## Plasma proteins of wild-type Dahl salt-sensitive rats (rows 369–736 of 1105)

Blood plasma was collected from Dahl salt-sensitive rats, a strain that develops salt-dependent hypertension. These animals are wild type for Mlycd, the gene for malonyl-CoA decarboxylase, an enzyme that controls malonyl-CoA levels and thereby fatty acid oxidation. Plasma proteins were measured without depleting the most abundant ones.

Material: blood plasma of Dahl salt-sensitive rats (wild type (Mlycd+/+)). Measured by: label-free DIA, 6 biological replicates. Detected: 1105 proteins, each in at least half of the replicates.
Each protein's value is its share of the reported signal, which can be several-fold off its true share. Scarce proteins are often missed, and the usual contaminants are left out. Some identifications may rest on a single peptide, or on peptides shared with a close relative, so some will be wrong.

gene,accession,abundance (ppm),detected_in
Fap,Q8R492,18,6/6
Psma2,P17220,18,6/6
ENSRNOG00000064061,A0A8I6ABH0,18,6/6
Psmb8,P28064,18,6/6
A0A8I6ANR9,A0A8I6ANR9,18,6/6
Cd300le,F1M9Z5,18,6/6
Cgref1,P97586,18,6/6
F1LW26,F1LW26,18,6/6
Spp1,P08721,18,6/6
A0A8I6AC29,A0A8I6AC29,17,6/6
Bmp1,F1M798,17,6/6
A0A8I6B265,A0A8I6B265,17,6/6
Asgr2,P08290,17,6/6
F1LYF1,F1LYF1,17,6/6
Ptx3,D3ZT94,17,6/6
Vasn,D3ZAE6,17,6/6
Kdr,O08775,16,6/6
Ca1,B0BNN3,16,6/6
Tuba1c/Tuba1b,Q6AYZ1,16,6/6
Fabp4,P70623,16,6/6
Cd55,A0A8I5XWT0,16,6/6
Omd,Q9Z1S7,16,6/6
Crip1,P63255,16,6/6
Fcmr,Q5M871,16,6/6
Qsox1,Q6IUU3,16,6/6
A0A8J8XVH8,A0A8J8XVH8,15,6/6
Col3a1,P13941,15,6/6
Lrg1,M0R8H5,15,6/6
ENSRNOG00000067056,A0A0G2JT70,15,5/6
Cd248,D3ZN06,15,6/6
Iglc1,A0A0G2K8K8,15,6/6
Mdh1,O88989,15,6/6
Txn,P11232,15,6/6
Hspa8,P63018,15,6/6
M0RBD5,M0RBD5,15,6/6
LOC691815,A0A8I6ATU2,14,6/6
Psma6,P60901,14,6/6
Pygl,P09811,14,6/6
Ppia,P10111,14,6/6
Psmb7,Q9JHW0,14,6/6
Plxnb2,A0A0G2K2Y9,14,6/6
Bhmt,O09171,14,6/6
Ldha,P04642,14,6/6
Lamp2,P17046,14,6/6
Igh-6-ps1,F1LWD1,14,6/6
Dkk3,B1H219,14,6/6
Ctsc,P80067,13,6/6
Ceacam1,P16573,13,5/6
Tnc,A0A8I6ARC1,13,6/6
Fgl2,G3V7P2,13,6/6
Dpep2,Q5M872,13,6/6
A0A8I5ZWC4,A0A8I5ZWC4,13,6/6
Cdh1,Q9R0T4,13,6/6
Vwf,Q62935,13,6/6
Adgre5,A0A0G2JSI4,13,6/6
ENSRNOG00000065156,A0A8I5ZPC5,13,6/6
Ptprg,F1LP13,12,6/6
A0A8I5Y817,A0A8I5Y817,12,6/6
Anpep,P15684,12,6/6
ENSRNOG00000062657,A0A8I6G1P7,12,6/6
ENSRNOG00000070891,A0A8I6A9Q7,12,5/6
Prdx2,P35704,12,6/6
Psmb10,Q4KM35,12,6/6
Ptgds,P22057,12,6/6
Sord,P27867,12,6/6
Oit3,Q6V0K7,12,6/6
Sell,P30836,12,6/6
ENSRNOG00000063329,A0A8I5ZX10,12,6/6
Ush2a,Q8K3K1,12,6/6
A0A8I5ZYG7,A0A8I5ZYG7,12,6/6
AABR07065781.1,D4ADK9,11,6/6
Pcyox1,Q99ML5,11,6/6
D3ZCD6,D3ZCD6,11,6/6
Colec10,D4A7F6,11,6/6
ENSRNOG00000066904,A0A8I5Y735,11,6/6
Abi3bp,A0A8I6AGS4,11,6/6
ENSRNOG00000065160,A0A8I5YBU3,11,5/6
Vnn1,Q4KLZ0,11,6/6
Ctsl,P07154,11,6/6
C0M4B0,C0M4B0,11,6/6
Lcp1,Q5XI38,10,6/6
Tubb4b,Q6P9T8,10,6/6
Tkt,P50137,10,6/6
Hsp90b1,Q66HD0,10,6/6
Hspg2,A0A8I6ASH2,10,6/6
Fah,P25093,10,6/6
Sned1,Q5ZQU0,10,6/6
A0A8I6AW41,A0A8I6AW41,10,6/6
Nme1,Q05982,10,6/6
Gstm2,P08010,9.9,6/6
Ace,P47820,9.9,6/6
Bche,A0A8J8XQI9,9.8,6/6
Dnpep,A0A8I6A8L3,9.8,6/6
Q00715,Q00715,9.8,6/6
Lifr,O70535,9.7,6/6
P4hb,P04785,9.7,6/6
Vim,P31000,9.7,6/6
Ctbs,Q01460,9.6,6/6
Gask1b,Q6P7B4,9.5,4/6
Capn2,Q07009,9.5,6/6
Icam2,Q6AXM6,9.4,6/6
S100a4,P05942,9.4,6/6
Igfbp5,P24594,9.4,6/6
P16391,P16391,9.3,6/6
Eef1a1,P62630,9.3,6/6
Rac1,Q6RUV5,9.3,6/6
Ptms,P04550,9.3,6/6
Aldh9a1,Q9JLJ3,9.1,6/6
Adh1,P06757,9,6/6
B4galt5,A0A0G2K3K5,8.9,6/6
Dpp4,P14740,8.9,6/6
Hprt1,P27605,8.9,6/6
Htra1,Q9QZK5,8.9,6/6
A0A8I6A282,A0A8I6A282,8.8,6/6
Sparc,P16975,8.8,6/6
Ifnar2,M0R8H7,8.6,6/6
Cdh17,P55281,8.6,6/6
Lipc,P07867,8.5,6/6
Il1r2,P43303,8.4,6/6
Antxr1,Q0PMD2,8.4,6/6
Prdx1,Q63716,8.4,6/6
ENSRNOG00000066577,A0A8I5ZNW0,8.3,6/6
Nptn,P97546,8.3,6/6
A0A8I6AP25,A0A8I6AP25,8.3,5/6
Itga2,A0A0G2K470,8.2,6/6
Cdh2,Q9Z1Y3,8.2,6/6
Comp,P35444,8.1,6/6
Eno1,P04764,8.1,6/6
Ces2a,Q8K3R0,8,6/6
Lrp1,G3V928,8,6/6
Rap1b,Q62636,7.9,6/6
Ugp2,A0A0G2K542,7.9,6/6
Dsc2,D3ZJR7,7.9,6/6
Me1,P13697,7.8,6/6
Adipoq,Q8K3R4,7.8,6/6
Ctsd,P24268,7.6,6/6
Islr,B1H232,7.5,6/6
Gstm1,P04905,7.5,6/6
Lgals3bp,O70513,7.5,6/6
Hpd,P32755,7.5,6/6
Papln,A0A8I5XVK6,7.5,6/6
Gda,Q9WTT6,7.4,6/6
B5DF65,B5DF65,7.4,6/6
Fam20c,B1WBN7,7.4,6/6
Hsp90ab1,P34058,7.3,6/6
ENSRNOG00000070109,A0A8I6AJI1,7.3,6/6
A0A8I5ZSF8,A0A8I5ZSF8,7.3,5/6
Sema4b,F1LSV0,7.3,6/6
Aldh8a1,D3ZXY4,7.3,6/6
Pfn1,P62963,7.2,6/6
Tcn2,Q9R0D6,7.2,6/6
Capns1,Q64537,7.2,6/6
Adk,Q64640,7.2,6/6
Pm20d1,F1M0Q9,7.1,6/6
Pebp1,P31044,7,6/6
Fuca1,P17164,7,6/6
Calr,P18418,6.9,6/6
Gm2a,A0A8I6A5G9,6.8,6/6
ENSRNOG00000064389,A0A8I6A090,6.8,6/6
Selenbp1,Q8VIF7,6.8,6/6
Sema4g,D4A6G2,6.8,6/6
Lman1,Q62902,6.8,6/6
Cd59,P27274,6.8,6/6
Cd96,Q5BK49,6.7,5/6
H1-4,P15865,6.6,6/6
Gpx1,P04041,6.6,6/6
Spp2,Q62740,6.5,6/6
Nucb1,Q63083,6.5,6/6
Ldhb,P42123,6.5,6/6
Angptl3,F7FHP0,6.5,6/6
Arpc1b,O88656,6.5,6/6
Ugt2b,P08541,6.5,6/6
Ggh,Q62867,6.5,6/6
Fbln2,G3V6X1,6.5,6/6
A0A8I6ADW6,A0A8I6ADW6,6.5,5/6
Clca1,A0A0G2JWX9,6.4,6/6
Met,P97523,6.4,6/6
Lect2,D4A526,6.4,6/6
Neo1,P97603,6.4,6/6
F1LYM5,F1LYM5,6.4,4/6
Susd5,D3ZSC1,6.4,6/6
Ywhab,P35213,6.4,6/6
ENSRNOG00000064832,A0A8I6ASD0,6.4,6/6
Prdx4,Q9Z0V5,6.4,6/6
ENSRNOG00000068381,A0A8I6A7L1,6.4,5/6
Ddt,P80254,6.3,6/6
Fabp3,P07483,6.3,6/6
Art3,A0A8I6A9H4,6.2,6/6
Sri,A0A8I5Y9M9,6.2,6/6
Apoa5,Q9QUH3,6.2,6/6
Cntn1,Q63198,6.2,6/6
Dag1,F1M8K0,6.1,6/6
Man2b1,F7FG85,6.1,6/6
Fkbp1a,Q62658,6.1,5/6
Il6r,P22273,6,6/6
AABR07065789.1,D3ZQM9,6,6/6
Q8VHC1,Q8VHC1,5.9,6/6
A0A8I5ZYV4,A0A8I5ZYV4,5.9,5/6
Inhbe,O88959,5.9,6/6
Tmsb4x,P62329,5.8,6/6
Smpd1,F7ETC0,5.7,6/6
Cat,P04762,5.7,6/6
Mrc1,D3ZD31,5.7,6/6
Lgmn,Q9R0J8,5.7,6/6
Olfml3,B0BNI5,5.7,4/6
ENSRNOG00000065629,A0A8I5YC48,5.7,5/6
Dsg2,F1LYX9,5.7,6/6
Arpc5,Q4KLF8,5.5,5/6
Arf3/Arf4/Arf1/…,P61206,5.5,6/6
Got1,P13221,5.5,6/6
Glul,P09606,5.5,6/6
Dmp1,P98193,5.4,6/6
Ctss,Q02765,5.4,6/6
Tgfbr3,P26342,5.4,6/6
A0A8J8YPS9,A0A8J8YPS9,5.4,5/6
Grhpr,A0A8J8XIM5,5.4,5/6
Heg1,A0A8I6AEF2,5.4,6/6
Lox,P16636,5.4,6/6
Cdh13,Q8R490,5.4,6/6
Gbe1,A0A0G2JTB2,5.4,6/6
Cdh11,F1MAH6,5.3,6/6
Gdi2,P50399,5.3,6/6
Hpn,Q05511,5.3,6/6
Nid1,P08460,5.2,6/6
Tkfc,Q4KLZ6,5.2,6/6
Mxra8,Q5XI43,5.2,6/6
Mgat2,Q09326,5.2,6/6
Slc3a2,Q794F9,5.2,6/6
M0RE02,M0RE02,5.2,6/6
Psma8,F1M6I7,5.2,6/6
Ckb,P07335,5.2,6/6
Hint1,P62959,5.1,4/6
Adamtsl4,Q4FZU4,5.1,6/6
Thbs1,A0A0G2JV24,5,6/6
Gsta3,P04904,5,6/6
ENSRNOG00000066406,A0A8I6AI41,5,6/6
Hecw2,D4ADD3,5,5/6
Gpd1,O35077,4.9,6/6
Vat1,Q3MIE4,4.9,6/6
Enpep,P50123,4.9,6/6
Tpm4,P09495,4.9,6/6
A0A8I5ZWR1,A0A8I5ZWR1,4.8,5/6
A1bgl1,F1LYQ4,4.8,5/6
Rhoa,P61589,4.8,6/6
Fbp1,P19112,4.8,6/6
Fen1,Q5XIP6,4.8,6/6
Shbg,P08689,4.8,6/6
Trip13,Q5XHZ9,4.8,5/6
Ggt5,Q9QWE9,4.7,6/6
Ass1,P09034,4.7,6/6
Cilp2,D3ZE05,4.7,6/6
Mcam,Q9EPF2,4.7,6/6
ENSRNOG00000065406,A0A8I6GL55,4.7,4/6
Hyou1,Q63617,4.6,6/6
Col6a3,A0A8I6AHL9,4.6,6/6
Tnxb,A0A8I6AJ44,4.6,6/6
Napsa,F7FL28,4.6,6/6
Ext1,G3V901,4.6,6/6
Nit1,Q7TQ94,4.6,6/6
Ogn,D3ZVB7,4.6,6/6
Dsp,F1LMV6,4.6,6/6
Erap1,Q9JJ22,4.5,6/6
Pnp,P85973,4.5,6/6
Sparcl1,P24054,4.5,6/6
Atp5f1a,P15999,4.5,6/6
Spon1,P35446,4.4,6/6
Angptl6,B2RYM1,4.4,6/6
Hspa4,O88600,4.4,6/6
Lgals1,P11762,4.4,6/6
Gls2,P28492,4.4,5/6
Mfge8,P70490,4.4,6/6
Enpp1,Q924C3,4.4,6/6
Hsp90aa1,P82995,4.4,6/6
Fasn,P12785,4.4,6/6
Prkcsh,B1WC34,4.3,6/6
Gsr,P70619,4.3,6/6
Lama2,A0A8I5ZPP7,4.3,6/6
Ahcy,P10760,4.3,6/6
Zg16,Q8CJD3,4.3,6/6
Fabp5,P55053,4.2,6/6
Col10a1,A0A0G2K7A5,4.2,6/6
Arpc3,B2GV73,4.2,5/6
Col6a2,F1LNH3,4.2,6/6
Hspe1,P26772,4.1,6/6
Ext2,A0A0G2KAH7,4.1,6/6
B3gnt2,D3ZEF9,4.1,6/6
S100a6,P05964,4.1,5/6
Pgk1,P16617,4,6/6
Arsa,Q32KK2,4,6/6
Il6st,P40190,4,6/6
Ptgfrn,Q62786,4,6/6
Msn,O35763,3.9,6/6
Hnrnpa3,Q6URK4,3.9,6/6
Marcks,P30009,3.9,6/6
Dspp,Q62598,3.9,6/6
Igfbp7,F1M9B2,3.9,6/6
Ctrb1,P07338,3.9,6/6
Actr3,Q4V7C7,3.8,6/6
Arg1,P07824,3.8,6/6
Adgrg6,A0A0G2JST1,3.8,6/6
Ywhaz,P63102,3.7,6/6
Xpnpep2,Q99MA2,3.7,6/6
Acan,P07897,3.7,6/6
Heph,Q920H8,3.7,6/6
Atic,O35567,3.7,6/6
Taldo1,Q9EQS0,3.7,6/6
Extl2,F7F8T0,3.7,5/6
Jup,Q6P0K8,3.6,6/6
Mat1a,P13444,3.6,6/6
Csap1,M0R7K9,3.6,6/6
Gsta4,P14942,3.5,5/6
Pdia3,P11598,3.5,6/6
Notch2,Q9QW30,3.4,6/6
Lpl,Q06000,3.4,6/6
Rida,P52759,3.3,6/6
Arpc2,P85970,3.3,6/6
Pgam1,P25113,3.3,6/6
Ache,P37136,3.3,6/6
Trhde,Q10836,3.3,6/6
B2RZ72,B2RZ72,3.3,6/6
Eef2,P05197,3.3,6/6
Mthfd1,P27653,3.2,6/6
Adamts1,Q9WUQ1,3.2,6/6
Arsb,P50430,3.2,6/6
Fstl1,Q62632,3.2,6/6
Xylt2,Q9EPI0,3.2,6/6
Ncam2,F1M8G9,3.1,5/6
Itgb2,B2RYB8,3.1,6/6
Tubb5,P69897,3.1,6/6
Nectin1,F1LNP8,3.1,6/6
Slc38a10,E9PT23,3.1,5/6
Obp3,Q78E14,3.1,6/6
Siglec1,A0A0G2K320,3.1,6/6
Ctsf,Q499S6,3.1,6/6
Hspa13,O35162,3.1,6/6
Pygm,P09812,3,6/6
Pkdcc,A0A8I5ZP57,3,6/6
Slc4a1,P23562,3,6/6
Pam,P14925,3,6/6
Igf2r,G3V824,3,6/6
Aco1,Q63270,3,6/6
Herc4,Q5PQN1,3,5/6
Yipf3,Q6TUD4,3,6/6
Abhd14b,Q6DGG1,3,6/6
Lman2,F7FPK8,2.9,6/6
Ptprk,A0A8J8XMU1,2.9,6/6
Ihh,F1LP42,2.9,6/6
Cdh6,P55280,2.9,6/6
Col5a2,F1LQ00,2.9,4/6
Serpina7,P35577,2.9,6/6
Lpo,D4A400,2.8,5/6
Bpgm,Q6P6G4,2.8,4/6
Calm1/Calm2/Calm3,P0DP29,2.8,6/6
Ran,P62828,2.8,6/6
Ptk7,A0A8I6ALM9,2.8,6/6
Cd48,P10252,2.8,6/6
Qdpr,P11348,2.8,5/6
Eif4a2,Q5RKI1,2.8,6/6
Igf1,P08025,2.8,4/6
Csad,Q64611,2.8,6/6
Acat2,Q5XI22,2.8,5/6
AABR07065813.1,A0A0G2K180,2.7,5/6
Procr,Q4V8I1,2.7,6/6
Akr1c9,P23457,2.7,6/6
Cdc42,Q8CFN2,2.7,6/6
A0A8I5ZU75,A0A8I5ZU75,2.7,6/6
Adamts8,D4AAT1,2.7,6/6
Hagh,O35952,2.7,6/6